Vaccinia virus OPG156 – DNA-directed RNA polymerase 35 kDa subunit

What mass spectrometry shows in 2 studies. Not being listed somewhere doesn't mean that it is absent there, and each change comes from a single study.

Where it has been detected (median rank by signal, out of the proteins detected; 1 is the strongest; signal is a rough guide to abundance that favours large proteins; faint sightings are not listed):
- HFFF-TERT fibroblasts (Homo sapiens with Vaccinia virus): no. 1300 of 7200 (1 study)

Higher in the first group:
- human HFFF-TERT fibroblasts | vaccinia virus 4 h vs 18 h mock | 3.5-fold (n=3)
- human HFFF-TERT fibroblasts | vaccinia virus 6 h vs 18 h mock | 7-fold (n=3)
- human HFFF-TERT fibroblasts | vaccinia virus 8 h vs 18 h mock | 10-fold (n=3)
- human HFFF-TERT fibroblasts | vaccinia virus 12 h vs 18 h mock | 14-fold (n=3); this study has 2 more such comparisons
- human PANC-1 pancreatic carcinoma cells | vvDD-IL15 vaccinia virus infection vs mock | 8.4-fold (n=4)
- human PANC-1 pancreatic carcinoma cells | vvDD-IL2 vaccinia virus infection vs mock | 6.2-fold (n=4)

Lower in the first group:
- human HFFF-TERT fibroblasts | MG132 (from 2 h after infection) vs no MG132, in vaccinia virus infection at 12 h | 1.5-fold (n=3)